**Putative amidohydrolase (C4B63_93g64), Trypanosoma cruzi [A0A2V2UYT5]**

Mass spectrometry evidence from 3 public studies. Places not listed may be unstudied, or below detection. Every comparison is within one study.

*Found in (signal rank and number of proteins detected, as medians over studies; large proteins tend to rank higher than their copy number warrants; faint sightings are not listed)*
  trypomastigotes	no. 340 of 2300 (1 study)
  cultured cells	no. 580 of 3200 (1 study)
  cultured cells (Trypanosoma cruzi with Rattus norvegicus)	no. 780 of 3100 (1 study)

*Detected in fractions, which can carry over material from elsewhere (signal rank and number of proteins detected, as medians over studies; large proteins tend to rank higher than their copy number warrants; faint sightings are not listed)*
  cultured cells, soluble fraction	no. 430 of 2000 (1 study)

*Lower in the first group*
  amastigotes vs epimastigotes [Trypanosoma cruzi Sylvio X10 amastigotes purified from infected H9-C2 cardiomyocyte cultures vs Trypanosoma cruzi Sylvio X10 epimastigotes from axenic culture]: 1.3× (n=4)